Title: CEMIP Cell migration inducing hyaluronidase 1 in Chlorocebus sabaeus

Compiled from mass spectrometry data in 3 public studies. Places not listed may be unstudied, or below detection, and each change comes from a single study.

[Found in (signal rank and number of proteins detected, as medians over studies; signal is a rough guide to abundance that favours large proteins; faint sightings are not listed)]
  COS-7 cells [no. 3400 of 7900 (1 study)]
  Vero E6 cells [no. 2800 of 5100 (2 studies, 1800 to 3700)]
  Vero E6 cells (Chlorocebus sabaeus with Severe acute respiratory syndrome coronavirus 2) [no. 2900 of 5200 (2 studies, 2000 to 3800)]